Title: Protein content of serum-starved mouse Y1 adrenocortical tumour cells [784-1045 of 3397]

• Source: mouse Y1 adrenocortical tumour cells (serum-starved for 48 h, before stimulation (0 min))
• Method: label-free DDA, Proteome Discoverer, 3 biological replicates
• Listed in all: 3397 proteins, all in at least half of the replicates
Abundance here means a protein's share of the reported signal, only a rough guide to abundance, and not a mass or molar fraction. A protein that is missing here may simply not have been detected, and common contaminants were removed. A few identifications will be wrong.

Xpot (Exportin-T) [Q9CRT8]: 0.017%; Anp32b (Acidic leucine-rich nuclear phosphoprotein 32 family member B) [Q9EST5]: 0.017%; Sarnp (SAP domain-containing ribonucleoprotein) [Q9D1J3]: 0.017%; Plod1 (Procollagen-lysine,2-oxoglutarate 5-dioxygenase 1) [Q9R0E2]: 0.017%; Stmn1 (Stathmin) [P54227]: 0.017%; Hmgn1 (Non-histone chromosomal protein HMG-14) [P18608]: 0.016%; Eif3i (Eukaryotic translation initiation factor 3 subunit I) [Q9QZD9]: 0.016%; Zmpste24 (CAAX prenyl protease 1 homolog) [Q80W54]: 0.016%; Lamp2 (Lysosome-associated membrane glycoprotein 2) [P17047]: 0.016%; Tecr (Very-long-chain enoyl-CoA reductase) [Q9CY27]: 0.016%; Tmed9 (Transmembrane emp24 domain-containing protein 9) [Q99KF1]: 0.016%; Psmb3 (Proteasome subunit beta type-3) [Q9R1P1]: 0.016%; Sec61a1 (Protein transport protein Sec61 subunit alpha isoform 1) [P61620]: 0.016%; Tpm4 (Tropomyosin alpha-4 chain) [Q6IRU2]: 0.016%; Ccdc47 (PAT complex subunit CCDC47) [Q9D024]: 0.016%; Ubtf (Nucleolar transcription factor 1) [P25976]: 0.016%; Colgalt1 (Procollagen galactosyltransferase 1) [Q8K297]: 0.016%; Pgam5 (Serine/threonine-protein phosphatase PGAM5, mitochondrial) [Q8BX10]: 0.016%; Rrp12 (RRP12-like protein) [Q6P5B0]: 0.016%; Xpo1 (Exportin-1) [Q6P5F9]: 0.016%.
Clpp (ATP-dependent Clp protease proteolytic subunit, mitochondrial) [O88696]: 0.016%; Usp14 (Ubiquitin carboxyl-terminal hydrolase 14) [Q9JMA1]: 0.016%; Rtcb (RNA-splicing ligase RtcB homolog) [Q99LF4]: 0.016%; Ptms (Parathymosin) [Q9D0J8]: 0.016%; Rpl36a (Large ribosomal subunit protein eL42) [P83882]: 0.016%; Slc25a23 (Mitochondrial adenyl nucleotide antiporter SLC25A23) [Q6GQS1]: 0.016%; Lman2 (Vesicular integral-membrane protein VIP36) [Q9DBH5]: 0.016%; G6pdx (Glucose-6-phosphate 1-dehydrogenase X) [Q00612]: 0.016%; Supt16h (FACT complex subunit SPT16) [Q920B9]: 0.016%; Mccc2 (Methylcrotonoyl-CoA carboxylase beta chain, mitochondrial) [Q3ULD5]: 0.016%; Snx3 (Sorting nexin-3) [O70492]: 0.016%; Scarb2 (Lysosome membrane protein 2) [O35114]: 0.016%; Slc25a10 (Mitochondrial dicarboxylate carrier) [Q9QZD8]: 0.016%; Eif3h (Eukaryotic translation initiation factor 3 subunit H) [Q91WK2]: 0.016%; Psme2 (Proteasome activator complex subunit 2) [P97372]: 0.016%; Dhrs7b (Dehydrogenase/reductase SDR family member 7B) [Q99J47]: 0.016%; Agk (Acylglycerol kinase, mitochondrial) [Q9ESW4]: 0.016%; Pum3 (Pumilio homolog 3) [Q8BKS9]: 0.016%; Srsf10 (Serine/arginine-rich splicing factor 10) [Q9R0U0]: 0.016%; Rdh11 (Retinol dehydrogenase 11) [Q9QYF1]: 0.016%.
Ddx42 (ATP-dependent RNA helicase DDX42) [Q810A7]: 0.016%; Dbt (Lipoamide acyltransferase component of branched-chain alpha-keto acid dehydrogenase complex, mitochondrial) [P53395]: 0.016%; Cdk4 (Cyclin-dependent kinase 4) [P30285]: 0.016%; Srm (Spermidine synthase) [Q64674]: 0.016%; Ptges2 (Prostaglandin E synthase 2) [Q8BWM0]: 0.016%; Nrcam (Neuronal cell adhesion molecule) [Q810U4]: 0.015%; Erlin2 (Erlin-2) [Q8BFZ9]: 0.015%; Gnl3 (Guanine nucleotide-binding protein-like 3) [Q8CI11]: 0.015%; Tst (Thiosulfate sulfurtransferase) [P52196]: 0.015%; Psmd13 (26S proteasome non-ATPase regulatory subunit 13) [Q9WVJ2]: 0.015%; Arf3 (ADP-ribosylation factor 3) [P61205]: 0.015%; Pccb (Propionyl-CoA carboxylase beta chain, mitochondrial) [Q99MN9]: 0.015%; Mpc2 (Mitochondrial pyruvate carrier 2) [Q9D023]: 0.015%; Copb2 (Coatomer subunit beta') [O55029]: 0.015%; Erh (Enhancer of rudimentary homolog) [P84089]: 0.015%; Cebpz (CCAAT/enhancer-binding protein zeta) [P53569]: 0.015%; Ndufa12 (NADH dehydrogenase [ubiquinone] 1 alpha subcomplex subunit 12) [Q7TMF3]: 0.015%; Fxr1 (RNA-binding protein FXR1) [Q61584]: 0.015%; Adpgk (ADP-dependent glucokinase) [Q8VDL4]: 0.015%; Acsl5 (Long-chain-fatty-acid--CoA ligase 5) [Q8JZR0]: 0.015%.
Ndufa10 (NADH dehydrogenase [ubiquinone] 1 alpha subcomplex subunit 10, mitochondrial) [Q99LC3]: 0.015%; Aldh6a1 (Methylmalonate-semialdehyde/malonate-semialdehyde dehydrogenase [acylating], mitochondrial) [Q9EQ20]: 0.015%; Sec22b (Vesicle-trafficking protein SEC22b) [O08547]: 0.015%; Slc27a3 (Long-chain fatty acid transport protein 3) [O88561]: 0.015%; Arl8b (ADP-ribosylation factor-like protein 8B) [Q9CQW2]: 0.015%; Rcc2 (Protein RCC2) [Q8BK67]: 0.015%; Atp5f1e (ATP synthase F(1) complex subunit epsilon, mitochondrial) [P56382]: 0.015%; Hnrnpdl (Heterogeneous nuclear ribonucleoprotein D-like) [Q9Z130]: 0.015%; Mta1 (Metastasis-associated protein MTA1) [Q8K4B0]: 0.015%; Gtf2i (General transcription factor II-I) [Q9ESZ8]: 0.015%; Lsm4 (U6 snRNA-associated Sm-like protein LSm4) [Q9QXA5]: 0.015%; Ndufb4 (NADH dehydrogenase [ubiquinone] 1 beta subcomplex subunit 4) [Q9CQC7]: 0.015%; Epb41l2 (Band 4.1-like protein 2) [O70318]: 0.015%; Aacs (Acetoacetyl-CoA synthetase) [Q9D2R0]: 0.015%; Nisch (Nischarin) [Q80TM9]: 0.015%; Ppid (Peptidyl-prolyl cis-trans isomerase D) [Q9CR16]: 0.015%; Rala (Ras-related protein Ral-A) [P63321]: 0.015%; Dnajb11 (DnaJ homolog subfamily B member 11) [Q99KV1]: 0.015%; Hint2 (Adenosine 5'-monophosphoramidase HINT2) [Q9D0S9]: 0.015%; Mccc1 (Methylcrotonoyl-CoA carboxylase subunit alpha, mitochondrial) [Q99MR8]: 0.015%.
Prpf31 (U4/U6 small nuclear ribonucleoprotein Prp31) [Q8CCF0]: 0.015%; Cenpv (Centromere protein V) [Q9CXS4]: 0.015%; Pnpt1 (Polyribonucleotide nucleotidyltransferase 1, mitochondrial) [Q8K1R3]: 0.015%; Paics (Bifunctional phosphoribosylaminoimidazole carboxylase/phosphoribosylaminoimidazole succinocarboxamide synthetase) [Q9DCL9]: 0.015%; Aldh3a2 (Aldehyde dehydrogenase family 3 member A2) [P47740]: 0.015%; Cfl2 (Cofilin-2) [P45591]: 0.015%; Map4 (Microtubule-associated protein 4) [P27546]: 0.015%; Ssr1 (Translocon-associated protein subunit alpha) [Q9CY50]: 0.015%; Ube2l3 (Ubiquitin-conjugating enzyme E2 L3) [P68037]: 0.014%; Hars1 (Histidine--tRNA ligase, cytoplasmic) [Q61035]: 0.014%; Ywhah (14-3-3 protein eta) [P68510]: 0.014%; Tbc1d15 (TBC1 domain family member 15) [Q9CXF4]: 0.014%; Hmgcl (Hydroxymethylglutaryl-CoA lyase, mitochondrial) [P38060]: 0.014%; Psmb4 (Proteasome subunit beta type-4) [P99026]: 0.014%; Cyb5b (Cytochrome b5 type B) [Q9CQX2]: 0.014%; S100a11 (Protein S100-A11) [P50543]: 0.014%; Fubp1 (Far upstream element-binding protein 1) [Q91WJ8]: 0.014%; Apex1 (DNA repair nuclease/redox regulator APEX1) [P28352]: 0.014%; Aprt (Adenine phosphoribosyltransferase) [P08030]: 0.014%; Sumf2 (Inactive C-alpha-formylglycine-generating enzyme 2) [Q8BPG6]: 0.014%.
Btf3 (Transcription factor BTF3) [Q64152]: 0.014%; Emc1 (ER membrane protein complex subunit 1) [Q8C7X2]: 0.014%; Plbd2 (Putative phospholipase B-like 2) [Q3TCN2]: 0.014%; Csde1 (Cold shock domain-containing protein E1) [Q91W50]: 0.014%; Lars1 (Leucine--tRNA ligase, cytoplasmic) [Q8BMJ2]: 0.014%; Tmx3 (Protein disulfide-isomerase TMX3) [Q8BXZ1]: 0.014%; Mcm7 (DNA replication licensing factor MCM7) [Q61881]: 0.014%; Dnaja2 (DnaJ homolog subfamily A member 2) [Q9QYJ0]: 0.014%; Gspt1 (Eukaryotic peptide chain release factor GTP-binding subunit ERF3A) [Q8R050]: 0.014%; Dnaja1 (DnaJ homolog subfamily A member 1) [P63037]: 0.014%; Myo1d (Unconventional myosin-Id) [Q5SYD0]: 0.014%; Nudc (Nuclear migration protein nudC) [O35685]: 0.014%; Ctnnb1 (Catenin beta-1) [Q02248]: 0.014%; Rbm25 (RNA-binding protein 25) [B2RY56]: 0.014%; Mars1 (Methionine--tRNA ligase, cytoplasmic) [Q68FL6]: 0.014%; Snrpe (Small nuclear ribonucleoprotein E) [P62305]: 0.014%; Sord (Sorbitol dehydrogenase) [Q64442]: 0.014%; Mtarc2 (Mitochondrial amidoxime reducing component 2) [Q922Q1]: 0.014%; Yars1 (Tyrosine--tRNA ligase, cytoplasmic) [Q91WQ3]: 0.014%; Ociad1 (OCIA domain-containing protein 1) [Q9CRD0]: 0.013%.
IntS13 (Integrator complex subunit 13) [Q8QZV7]: 0.013%; Mrpl15 (Large ribosomal subunit protein uL15m) [Q9CPR5]: 0.013%; Gar1 (H/ACA ribonucleoprotein complex subunit 1) [Q9CY66]: 0.013%; Napa (Alpha-soluble NSF attachment protein) [Q9DB05]: 0.013%; Naga (Alpha-N-acetylgalactosaminidase) [Q9QWR8]: 0.013%; Gtpbp4 (GTP-binding protein 4) [Q99ME9]: 0.013%; Prps2 (Ribose-phosphate pyrophosphokinase 2) [Q9CS42]: 0.013%; Rab6a (Ras-related protein Rab-6A) [P35279]: 0.013%; Prkar1a (cAMP-dependent protein kinase type I-alpha regulatory subunit) [Q9DBC7]: 0.013%; Ppa2 (Inorganic pyrophosphatase 2, mitochondrial) [Q91VM9]: 0.013%; Ndufv2 (NADH dehydrogenase [ubiquinone] flavoprotein 2, mitochondrial) [Q9D6J6]: 0.013%; Gpnmb (Transmembrane glycoprotein NMB) [Q99P91]: 0.013%; Celf1 (CUGBP Elav-like family member 1) [P28659]: 0.013%; Micos13 (MICOS complex subunit MIC13) [Q8R404]: 0.013%; Lamp1 (Lysosome-associated membrane glycoprotein 1) [P11438]: 0.013%; Agps (Alkyldihydroxyacetonephosphate synthase, peroxisomal) [Q8C0I1]: 0.013%; Rab18 (Ras-related protein Rab-18) [P35293]: 0.013%; Npc2 (NPC intracellular cholesterol transporter 2) [Q9Z0J0]: 0.013%; Atox1 (Copper transport protein ATOX1) [O08997]: 0.013%; Strap (Serine-threonine kinase receptor-associated protein) [Q9Z1Z2]: 0.013%.
Nup155 (Nuclear pore complex protein Nup155) [Q99P88]: 0.013%; Rab9a (Ras-related protein Rab-9A) [Q9R0M6]: 0.013%; Osbpl8 (Oxysterol-binding protein-related protein 8) [B9EJ86]: 0.013%; Pfas (Phosphoribosylformylglycinamidine synthase) [Q5SUR0]: 0.013%; Cpox (Oxygen-dependent coproporphyrinogen-III oxidase, mitochondrial) [P36552]: 0.013%; Cd44 (CD44 antigen) [P15379]: 0.013%; Mtpn (Myotrophin) [P62774]: 0.013%; Ddx46 (Probable ATP-dependent RNA helicase DDX46) [Q569Z5]: 0.013%; Lss (Lanosterol synthase) [Q8BLN5]: 0.013%; Tars1 (Threonine--tRNA ligase 1, cytoplasmic) [Q9D0R2]: 0.013%; Timm9 (Mitochondrial import inner membrane translocase subunit Tim9) [Q9WV98]: 0.013%; Ndufb10 (NADH dehydrogenase [ubiquinone] 1 beta subcomplex subunit 10) [Q9DCS9]: 0.013%; Mcm5 (DNA replication licensing factor MCM5) [P49718]: 0.013%; Nsdhl (Sterol-4-alpha-carboxylate 3-dehydrogenase, decarboxylating) [Q9R1J0]: 0.013%; Ldlr (Low-density lipoprotein receptor) [P35951]: 0.013%; Cpsf1 (Cleavage and polyadenylation specificity factor subunit 1) [Q9EPU4]: 0.013%; Dynll1 (Dynein light chain 1, cytoplasmic) [P63168]: 0.013%; Niban1 (Protein Niban 1) [Q3UW53]: 0.013%; Ola1 (Obg-like ATPase 1) [Q9CZ30]: 0.013%; Tmed4 (Transmembrane emp24 domain-containing protein 4) [Q8R1V4]: 0.013%.
FAM120A (Constitutive coactivator of PPAR-gamma-like protein 1) [Q6A0A9]: 0.012%; Pakap (PALM2-AKAP2 fusion protein) [O54931]: 0.012%; Clpx (ATP-dependent clpX-like chaperone, mitochondrial) [Q9JHS4]: 0.012%; Ergic1 (Endoplasmic reticulum-Golgi intermediate compartment protein 1) [Q9DC16]: 0.012%; Puf60 (Poly(U)-binding-splicing factor PUF60) [Q3UEB3]: 0.012%; Hmox2 (Heme oxygenase 2) [O70252]: 0.012%; Xrn2 (5'-3' exoribonuclease 2) [Q9DBR1]: 0.012%; Cavin3 (Caveolae-associated protein 3) [Q91VJ2]: 0.012%; Ddx6 (Probable ATP-dependent RNA helicase DDX6) [P54823]: 0.012%; Ssrp1 (FACT complex subunit SSRP1) [Q08943]: 0.012%; Ptges3 (Prostaglandin E synthase 3) [Q9R0Q7]: 0.012%; Psmb7 (Proteasome subunit beta type-7) [P70195]: 0.012%; Ndufa5 (NADH dehydrogenase [ubiquinone] 1 alpha subcomplex subunit 5) [Q9CPP6]: 0.012%; Prkaca (cAMP-dependent protein kinase catalytic subunit alpha) [P05132]: 0.012%; Bckdha (2-oxoisovalerate dehydrogenase subunit alpha, mitochondrial) [P50136]: 0.012%; Syne2 (Nesprin-2) [Q6ZWQ0]: 0.012%; Rps27l (Small ribosomal subunit protein eS27-like) [Q6ZWY3]: 0.012%; Tomm5 (Mitochondrial import receptor subunit TOM5 homolog) [B1AXP6]: 0.012%; Snw1 (SNW domain-containing protein 1) [Q9CSN1]: 0.012%; Abhd11 (sn-1-specific diacylglycerol lipase ABHD11) [Q8K4F5]: 0.012%.
Nudt21 (Cleavage and polyadenylation specificity factor subunit 5) [Q9CQF3]: 0.012%; Smc3 (Structural maintenance of chromosomes protein 3) [Q9CW03]: 0.012%; Pygb (Glycogen phosphorylase, brain form) [Q8CI94]: 0.012%; Shmt1 (Serine hydroxymethyltransferase, cytosolic) [P50431]: 0.012%; Sqstm1 (Sequestosome-1) [Q64337]: 0.012%; Farsb (Phenylalanine--tRNA ligase beta subunit) [Q9WUA2]: 0.012%; Slc25a1 (Tricarboxylate transport protein, mitochondrial) [Q8JZU2]: 0.012%; Coro1b (Coronin-1B) [Q9WUM3]: 0.012%; Fkbp8 (Peptidyl-prolyl cis-trans isomerase FKBP8) [O35465]: 0.012%; Etfrf1 (Electron transfer flavoprotein regulatory factor 1) [Q91V16]: 0.012%; Lgals3bp (Galectin-3-binding protein) [Q07797]: 0.012%; Asns (Asparagine synthetase [glutamine-hydrolyzing]) [Q61024]: 0.012%; Ptcd3 (Small ribosomal subunit protein mS39) [Q14C51]: 0.012%; Dnajc3 (DnaJ homolog subfamily C member 3) [Q91YW3]: 0.012%; Uap1l1 (UDP-N-acetylhexosamine pyrophosphorylase-like protein 1) [Q3TW96]: 0.012%; Mif (Macrophage migration inhibitory factor) [P34884]: 0.012%; Emg1 (Ribosomal RNA small subunit methyltransferase NEP1) [O35130]: 0.012%; Dlg1 (Disks large homolog 1) [Q811D0]: 0.012%; Igfbp7 (Insulin-like growth factor-binding protein 7) [Q61581]: 0.012%; Psmb6 (Proteasome subunit beta type-6) [Q60692]: 0.012%.
Snrnp40 (U5 small nuclear ribonucleoprotein 40 kDa protein) [Q6PE01]: 0.011%; Scfd1 (Sec1 family domain-containing protein 1) [Q8BRF7]: 0.011%; Snrpg (Small nuclear ribonucleoprotein G) [P62309]: 0.011%; Arsb (Arylsulfatase B) [P50429]: 0.011%; Ppif (Peptidyl-prolyl cis-trans isomerase F, mitochondrial) [Q99KR7]: 0.011%; Ctnnd1 (Catenin delta-1) [P30999]: 0.011%; Bcat2 (Branched-chain-amino-acid aminotransferase, mitochondrial) [O35855]: 0.011%; Igf2r (Cation-independent mannose-6-phosphate receptor) [Q07113]: 0.011%; Acaca (Acetyl-CoA carboxylase 1) [Q5SWU9]: 0.011%; Tbl2 (Transducin beta-like protein 2) [Q9R099]: 0.011%; Usp5 (Ubiquitin carboxyl-terminal hydrolase 5) [P56399]: 0.011%; Clptm1 (Putative lipid scramblase CLPTM1) [Q8VBZ3]: 0.011%; G3bp2 (Ras GTPase-activating protein-binding protein 2) [P97379]: 0.011%; Nol6 (Nucleolar protein 6) [Q8R5K4]: 0.011%; Wdr18 (WD repeat-containing protein 18) [Q4VBE8]: 0.011%; Rcn2 (Reticulocalbin-2) [Q8BP92]: 0.011%; Man2b1 (Lysosomal alpha-mannosidase) [O09159]: 0.011%; Ppa1 (Inorganic pyrophosphatase) [Q9D819]: 0.011%; Ptgr3 (Prostaglandin reductase-3) [Q8BGC4]: 0.011%; Hexa (Beta-hexosaminidase subunit alpha) [P29416]: 0.011%.
Mat2a (S-adenosylmethionine synthase isoform type-2) [Q3THS6]: 0.011%; Wdr43 (WD repeat-containing protein 43) [Q6ZQL4]: 0.011%; Epdr1 (Mammalian ependymin-related protein 1) [Q99M71]: 0.011%; Steap3 (Metalloreductase STEAP3) [Q8CI59]: 0.011%; Bop1 (Ribosome biogenesis protein BOP1) [P97452]: 0.011%; Bag2 (BAG family molecular chaperone regulator 2) [Q91YN9]: 0.011%; Isyna1 (Inositol-3-phosphate synthase 1) [Q9JHU9]: 0.011%; Eif4e (Eukaryotic translation initiation factor 4E) [P63073]: 0.011%; Ndrg2 (Protein NDRG2) [Q9QYG0]: 0.011%; Rbm39 (RNA-binding protein 39) [Q8VH51]: 0.011%; Abcd3 (ATP-binding cassette sub-family D member 3) [P55096]: 0.011%; Nip7 (60S ribosome subunit biogenesis protein NIP7 homolog) [Q9CXK8]: 0.011%; Poldip2 (Polymerase delta-interacting protein 2) [Q91VA6]: 0.011%; Abce1 (ATP-binding cassette sub-family E member 1) [P61222]: 0.011%; Ftsj3 (pre-rRNA 2'-O-ribose RNA methyltransferase FTSJ3) [Q9DBE9]: 0.011%; Mtx2 (Metaxin-2) [O88441]: 0.011%; Phip (PH-interacting protein) [Q8VDD9]: 0.011%; Clu (Clusterin) [Q06890]: 0.011%; Cbr1 (Carbonyl reductase [NADPH] 1) [P48758]: 0.011%; Ncln (BOS complex subunit NCLN) [Q8VCM8]: 0.011%.
Eea1 (Early endosome antigen 1) [Q8BL66]: 0.011%; Nfs1 (Cysteine desulfurase) [Q9Z1J3]: 0.011%; Clta (Clathrin light chain A) [O08585]: 0.011%; Npr3 (Atrial natriuretic peptide receptor 3) [P70180]: 0.011%; Copg1 (Coatomer subunit gamma-1) [Q9QZE5]: 0.011%; Cmpk1 (UMP-CMP kinase) [Q9DBP5]: 0.011%; Ndufa7 (NADH dehydrogenase [ubiquinone] 1 alpha subcomplex subunit 7) [Q9Z1P6]: 0.011%; Eloc (Elongin-C) [P83940]: 0.011%; Utp18 (U3 small nucleolar RNA-associated protein 18 homolog) [Q5SSI6]: 0.011%; Ap2a1 (AP-2 complex subunit alpha-1) [P17426]: 0.011%; Srsf5 (Serine/arginine-rich splicing factor 5) [O35326]: 0.011%; Tra2a (Transformer-2 protein homolog alpha) [Q6PFR5]: 0.011%; Snx2 (Sorting nexin-2) [Q9CWK8]: 0.011%; Sumo2 (Small ubiquitin-related modifier 2) [P61957]: 0.011%; Dhrs4 (Dehydrogenase/reductase SDR family member 4) [Q99LB2]: 0.011%; Ctsh (Pro-cathepsin H) [P49935]: 0.011%; Itgav (Integrin alpha-V) [P43406]: 0.011%; Snrpa1 (U2 small nuclear ribonucleoprotein A') [P57784]: 0.011%; Echdc2 (Enoyl-CoA hydratase domain-containing protein 2, mitochondrial) [Q3TLP5]: 0.011%; Ube2n (Ubiquitin-conjugating enzyme E2 N) [P61089]: 0.011%.
Psmd6 (26S proteasome non-ATPase regulatory subunit 6) [Q99JI4]: 0.011%; Nucb2 (Nucleobindin-2) [P81117]: 0.011%.